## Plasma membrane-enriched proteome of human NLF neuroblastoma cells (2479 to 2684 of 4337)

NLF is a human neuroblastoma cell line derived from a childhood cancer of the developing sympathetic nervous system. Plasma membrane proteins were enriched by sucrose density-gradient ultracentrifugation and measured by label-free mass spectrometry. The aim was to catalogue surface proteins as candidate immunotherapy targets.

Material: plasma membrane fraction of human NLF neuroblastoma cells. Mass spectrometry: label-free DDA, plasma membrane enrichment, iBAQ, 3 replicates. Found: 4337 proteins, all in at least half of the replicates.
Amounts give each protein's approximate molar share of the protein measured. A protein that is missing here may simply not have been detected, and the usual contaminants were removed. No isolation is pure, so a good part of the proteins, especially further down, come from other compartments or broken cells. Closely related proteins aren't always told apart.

2479. AK1 – Adenylate kinase isoenzyme 1	15 ppm
2480. NEDD4 – E3 ubiquitin-protein ligase NEDD4	15 ppm
2481. LIPA – Lysosomal acid lipase/cholesteryl ester hydrolase	15 ppm
2482. HSD17B7 – 3-keto-steroid reductase/17-beta-hydroxysteroid dehydrogenase 7	15 ppm
2483. SLC8A1 – Sodium/calcium exchanger 1	15 ppm
2484. SRRM1 – Serine/arginine repetitive matrix protein 1	15 ppm
2485. PPP1R7 – Protein phosphatase 1 regulatory subunit 7	15 ppm
2486. SEPTIN8 – Septin-8	15 ppm
2487. NUP160 – Nuclear pore complex protein Nup160	15 ppm
2488. SNX2 – Sorting nexin-2	15 ppm
2489. DAAM1 – Disheveled-associated activator of morphogenesis 1	15 ppm
2490. NES – Nestin	15 ppm
2491. SMARCC1 – SWI/SNF complex subunit SMARCC1	15 ppm, detected in 2 of 3
2492. ULBP3 – UL16-binding protein 3	15 ppm
2493. PNO1 – RNA-binding protein PNO1	15 ppm
2494. SELENOS – Selenoprotein S	15 ppm
2495. MAP1S – Microtubule-associated protein 1S	15 ppm
2496. TRIM13 – E3 ubiquitin-protein ligase TRIM13	15 ppm
2497. B3GALT6 – Beta-1,3-galactosyltransferase 6	15 ppm
2498. AGPAT3 – 1-acyl-sn-glycerol-3-phosphate acyltransferase gamma	15 ppm
2499. ICAM2 – Intercellular adhesion molecule 2	15 ppm
2500. SLC6A6 – Sodium- and chloride-dependent taurine transporter	15 ppm
2501. MRPL9 – Large ribosomal subunit protein bL9m	15 ppm
2502. PDCL3 – Phosducin-like protein 3	15 ppm
2503. RMDN1 – Regulator of microtubule dynamics protein 1	15 ppm
2504. MAVS – Mitochondrial antiviral-signaling protein	15 ppm
2505. CMPK1 – UMP-CMP kinase	15 ppm
2506. RNF130 – E3 ubiquitin-protein ligase RNF130	14 ppm
2507. GSN – Gelsolin	14 ppm
2508. SLC19A1 – Reduced folate transporter	14 ppm
2509. SPRY2 – Protein sprouty homolog 2	14 ppm
2510. RRM2 – Ribonucleoside-diphosphate reductase subunit M2	14 ppm
2511. DDB1 – DNA damage-binding protein 1	14 ppm
2512. MICU1 – Calcium uptake protein 1, mitochondrial	14 ppm
2513. RBM17 – Splicing factor 45	14 ppm
2514. RINT1 – RAD50-interacting protein 1	14 ppm
2515. OS9 – Protein OS-9	14 ppm
2516. HSD11B2 – 11-beta-hydroxysteroid dehydrogenase type 2	14 ppm
2517. PTBP3 – Polypyrimidine tract-binding protein 3	14 ppm
2518. SPARC – SPARC	14 ppm
2519. GRTP1 – Growth hormone-regulated TBC protein 1	14 ppm
2520. PLPPR4 – Phospholipid phosphatase-related protein type 4	14 ppm, detected in 2 of 3
2521. SNX11 – Sorting nexin-11	14 ppm
2522. DPY30 – Protein dpy-30 homolog	14 ppm
2523. EXOC8 – Exocyst complex component 8	14 ppm
2524. MRPS17 – Small ribosomal subunit protein uS17m	14 ppm, detected in 2 of 3
2525. CFAP20 – Cilia- and flagella-associated protein 20	14 ppm, detected in 2 of 3
2526. TAMM41 – Phosphatidate cytidylyltransferase, mitochondrial	14 ppm
2527. NEDD4L – E3 ubiquitin-protein ligase NEDD4-like	14 ppm
2528. POLE3 – DNA polymerase epsilon subunit 3	14 ppm
2529. MOB4 – MOB-like protein phocein	14 ppm, detected in 2 of 3
2530. PYM1 – Partner of Y14 and mago	14 ppm
2531. DESI2 – Deubiquitinase DESI2	14 ppm
2532. MVB12A – Multivesicular body subunit 12A	14 ppm
2533. CCDC134 – Coiled-coil domain-containing protein 134	14 ppm, detected in 2 of 3
2534. NOL3 – Nucleolar protein 3	14 ppm
2535. GJC1 – Gap junction gamma-1 protein	14 ppm
2536. NDUFAF1 – Complex I intermediate-associated protein 30, mitochondrial	14 ppm
2537. MRPL39 – Large ribosomal subunit protein mL39	14 ppm, detected in 2 of 3
2538. ARHGEF2 – Rho guanine nucleotide exchange factor 2	14 ppm
2539. GDPD1 – Lysophospholipase D GDPD1	14 ppm
2540. ATXN7L3B – Ataxin-7-like protein 3B	14 ppm
2541. BET1 – BET1 homolog	14 ppm, detected in 2 of 3
2542. P4HTM – Transmembrane prolyl 4-hydroxylase	14 ppm
2543. PREP – Prolyl endopeptidase	14 ppm
2544. SLC35E2B/SLC35E2A – Solute carrier family 35 member E2B	14 ppm
2545. MAPK1 – Mitogen-activated protein kinase 1	14 ppm
2546. GXYLT1 – Glucoside xylosyltransferase 1	14 ppm
2547. DIP2B – Disco-interacting protein 2 homolog B	14 ppm
2548. CRK – Adapter molecule crk	14 ppm
2549. XAB2 – Pre-mRNA-splicing factor SYF1	14 ppm
2550. GSDME – Gasdermin-E	13 ppm
2551. LIMA1 – LIM domain and actin-binding protein 1	13 ppm
2552. SLC35B1 – Solute carrier family 35 member B1	13 ppm, detected in 2 of 3
2553. EIF3L – Eukaryotic translation initiation factor 3 subunit L	13 ppm
2554. OCIAD2 – OCIA domain-containing protein 2	13 ppm
2555. MRPL22 – Large ribosomal subunit protein uL22m	13 ppm
2556. MBD3 – Methyl-CpG-binding domain protein 3	13 ppm
2557. MRPL46 – Large ribosomal subunit protein mL46	13 ppm
2558. RFC5 – Replication factor C subunit 5	13 ppm
2559. SSRP1 – FACT complex subunit SSRP1	13 ppm
2560. CLCN4 – H(+)/Cl(-) exchange transporter 4	13 ppm
2561. GADD45GIP1 – Large ribosomal subunit protein mL64	13 ppm
2562. TSKU – Tsukushi	13 ppm
2563. WBP2 – WW domain-binding protein 2	13 ppm, detected in 2 of 3
2564. TMEM120B – Transmembrane protein 120B	13 ppm
2565. GET1 – Guided entry of tail-anchored proteins factor 1	13 ppm
2566. CCDC51 – Mitochondrial potassium channel	13 ppm
2567. RB1CC1 – RB1-inducible coiled-coil protein 1	13 ppm
2568. SLC9A6 – Sodium/hydrogen exchanger 6	13 ppm
2569. THOC2 – THO complex subunit 2	13 ppm
2570. EPN2 – Epsin-2	13 ppm
2571. SLC41A3 – Solute carrier family 41 member 3	13 ppm
2572. MEGF9 – Multiple epidermal growth factor-like domains protein 9	13 ppm
2573. TMEM59 – Transmembrane protein 59	13 ppm
2574. RECK – Reversion-inducing cysteine-rich protein with Kazal motifs	13 ppm
2575. SGPP1 – Sphingosine-1-phosphate phosphatase 1	13 ppm
2576. TTLL12 – Tubulin--tyrosine ligase-like protein 12	13 ppm
2577. TALDO1 – Transaldolase	13 ppm, detected in 2 of 3
2578. MRTO4 – mRNA turnover protein 4 homolog	13 ppm
2579. MTFR1L – Mitochondrial fission regulator 1-like	13 ppm
2580. RHOQ – Rho-related GTP-binding protein RhoQ	13 ppm
2581. SART1 – U4/U6.U5 tri-snRNP-associated protein 1	13 ppm
2582. TFPI – Tissue factor pathway inhibitor	13 ppm
2583. AKR7A2 – Aflatoxin B1 aldehyde reductase member 2	13 ppm
2584. MRPL40 – Large ribosomal subunit protein mL40	13 ppm
2585. SLC19A2 – Thiamine transporter 1	13 ppm, detected in 2 of 3
2586. AKR1C3 – Aldo-keto reductase family 1 member C3	13 ppm
2587. RFFL – E3 ubiquitin-protein ligase rififylin	13 ppm
2588. SLC17A5 – Sialin	13 ppm, detected in 2 of 3
2589. GOLPH3 – Golgi phosphoprotein 3	13 ppm
2590. MON1B – Vacuolar fusion protein MON1 homolog B	13 ppm
2591. TBL3 – Transducin beta-like protein 3	13 ppm
2592. PDF – Peptide deformylase, mitochondrial	13 ppm
2593. FAM98B – Protein FAM98B	13 ppm
2594. VPS18 – Vacuolar protein sorting-associated protein 18 homolog	13 ppm
2595. C12orf57 – Protein C10	13 ppm, detected in 2 of 3
2596. NSUN5 – 28S rRNA (cytosine-C(5))-methyltransferase	13 ppm
2597. PTPA – Serine/threonine-protein phosphatase 2A activator	13 ppm
2598. NUP88 – Nuclear pore complex protein Nup88	13 ppm
2599. EIF5 – Eukaryotic translation initiation factor 5	13 ppm
2600. MRPL38 – Large ribosomal subunit protein mL38	13 ppm
2601. TRIM4 – E3 ubiquitin-protein ligase TRIM4	13 ppm
2602. LANCL2 – LanC-like protein 2	13 ppm
2603. ZNF326 – DBIRD complex subunit ZNF326	13 ppm
2604. JAK1 – Tyrosine-protein kinase JAK1	13 ppm
2605. ACIN1 – Apoptotic chromatin condensation inducer in the nucleus	13 ppm
2606. RAB24 – Ras-related protein Rab-24	13 ppm
2607. SRSF5 – Serine/arginine-rich splicing factor 5	13 ppm
2608. BOP1 – Ribosome biogenesis protein BOP1	13 ppm
2609. TBCE – Tubulin-specific chaperone E	13 ppm
2610. PITPNB – Phosphatidylinositol transfer protein beta isoform	12 ppm
2611. NRBP1 – Nuclear receptor-binding protein	12 ppm
2612. MCM6 – DNA replication licensing factor MCM6	12 ppm
2613. CIAPIN1 – Anamorsin	12 ppm
2614. UBQLN2 – Ubiquilin-2	12 ppm
2615. UPF1 – Regulator of nonsense transcripts 1	12 ppm
2616. PRKCI – Protein kinase C iota type	12 ppm
2617. ITCH – E3 ubiquitin-protein ligase Itchy homolog	12 ppm
2618. DTYMK – Thymidylate kinase	12 ppm, detected in 2 of 3
2619. POLR2I – DNA-directed RNA polymerase II subunit RPB9	12 ppm
2620. SNX1 – Sorting nexin-1	12 ppm
2621. NUP54 – Nucleoporin p54	12 ppm
2622. PIGL – N-acetylglucosaminyl-phosphatidylinositol de-N-acetylase	12 ppm
2623. CSGALNACT2 – Chondroitin sulfate N-acetylgalactosaminyltransferase 2	12 ppm
2624. MRPL37 – Large ribosomal subunit protein mL37	12 ppm
2625. FAM171A1 – Protein FAM171A1	12 ppm
2626. COPB2 – Coatomer subunit beta'	12 ppm
2627. SEC24D – Protein transport protein Sec24D	12 ppm
2628. MICU3 – Calcium uptake protein 3, mitochondrial	12 ppm, detected in 2 of 3
2629. EFCAB14 – EF-hand calcium-binding domain-containing protein 14	12 ppm
2630. MYEF2 – Myelin expression factor 2	12 ppm
2631. MYBBP1A – Myb-binding protein 1A	12 ppm
2632. ACTR3B – Actin-related protein 3B	12 ppm
2633. ZNF512 – Zinc finger protein 512	12 ppm, detected in 2 of 3
2634. TMEM161A – Transmembrane protein 161A	12 ppm
2635. RHEB – GTP-binding protein Rheb	12 ppm
2636. MRPL42 – Large ribosomal subunit protein mL42	12 ppm
2637. COPS5 – COP9 signalosome complex subunit 5	12 ppm
2638. FNTA – Protein farnesyltransferase/geranylgeranyltransferase type-1 subunit alpha	12 ppm
2639. RECQL – ATP-dependent DNA helicase Q1	12 ppm
2640. SLC29A1 – Equilibrative nucleoside transporter 1	12 ppm
2641. DDX39A – ATP-dependent RNA helicase DDX39A	12 ppm
2642. FADD – FAS-associated death domain protein	12 ppm
2643. ABCB7 – Iron-sulfur clusters transporter ABCB7, mitochondrial	12 ppm
2644. DNAJC8 – DnaJ homolog subfamily C member 8	12 ppm
2645. PRRC1 – Protein PRRC1	12 ppm
2646. NUP133 – Nuclear pore complex protein Nup133	12 ppm
2647. ARL13B – ADP-ribosylation factor-like protein 13B	12 ppm
2648. AGAP3 – Arf-GAP with GTPase, ANK repeat and PH domain-containing protein 3	12 ppm
2649. DPYSL4 – Dihydropyrimidinase-related protein 4	12 ppm
2650. MYO6 – Unconventional myosin-VI	12 ppm
2651. EXOSC3 – Exosome complex component RRP40	12 ppm, detected in 2 of 3
2652. ZDHHC17 – Palmitoyltransferase ZDHHC17	12 ppm
2653. NECTIN3 – Nectin-3	12 ppm
2654. IKBIP – Inhibitor of nuclear factor kappa-B kinase-interacting protein	12 ppm
2655. TSNAX – Translin-associated protein X	12 ppm
2656. DCUN1D3 – DCN1-like protein 3	12 ppm
2657. PPP1R16A – Protein phosphatase 1 regulatory subunit 16A	12 ppm
2658. STX17 – Syntaxin-17	12 ppm
2659. ADAM15 – Disintegrin and metalloproteinase domain-containing protein 15	12 ppm
2660. BZW1 – eIF5-mimic protein 2	12 ppm
2661. FGFR1 – Fibroblast growth factor receptor 1	12 ppm
2662. AK5 – Adenylate kinase isoenzyme 5	12 ppm
2663. ZC3H15 – Zinc finger CCCH domain-containing protein 15	12 ppm
2664. NTMT1 – N-terminal Xaa-Pro-Lys N-methyltransferase 1	12 ppm
2665. SCARF2 – Scavenger receptor class F member 2	12 ppm
2666. CDK16 – Cyclin-dependent kinase 16	12 ppm
2667. ADIPOR1 – Adiponectin receptor protein 1	12 ppm
2668. EIF2B1 – Translation initiation factor eIF2B subunit alpha	12 ppm
2669. ELAVL4 – ELAV-like protein 4	12 ppm
2670. GPS1 – COP9 signalosome complex subunit 1	12 ppm
2671. UBAP2L – Ubiquitin-associated protein 2-like	12 ppm
2672. EXD2 – Exonuclease 3'-5' domain-containing protein 2	12 ppm
2673. CEBPZ – CCAAT/enhancer-binding protein zeta	12 ppm
2674. SLC25A40 – Mitochondrial glutathione transporter SLC25A40	12 ppm
2675. APLP2 – Amyloid beta precursor like protein 2	12 ppm
2676. PSMG1 – Proteasome assembly chaperone 1	12 ppm
2677. PGS1 – CDP-diacylglycerol--glycerol-3-phosphate 3-phosphatidyltransferase, mitochondrial	12 ppm
2678. SLC46A1 – Proton-coupled folate transporter	12 ppm
2679. ZDHHC6 – Palmitoyltransferase ZDHHC6	12 ppm
2680. DDX56 – Probable ATP-dependent RNA helicase DDX56	12 ppm
2681. MCM2 – DNA replication licensing factor MCM2	12 ppm
2682. VRK1 – Serine/threonine-protein kinase VRK1	12 ppm
2683. DTNB – Dystrobrevin beta	11 ppm
2684. EPHB3 – Ephrin type-B receptor 3	11 ppm